loc564481, Aerolysin-like in Danio rerio [A0A140LGD4]

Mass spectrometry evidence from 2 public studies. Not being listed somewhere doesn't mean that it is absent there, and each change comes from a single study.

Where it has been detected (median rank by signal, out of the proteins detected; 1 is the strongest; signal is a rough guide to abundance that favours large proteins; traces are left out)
  eye	#1300 of 2700 (1 study)

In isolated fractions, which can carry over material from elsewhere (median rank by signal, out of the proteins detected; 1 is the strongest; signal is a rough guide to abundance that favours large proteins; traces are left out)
  lens, cortex	#40 of 1600 (1 study)
  lens, nucleus	#50 of 1500 (1 study)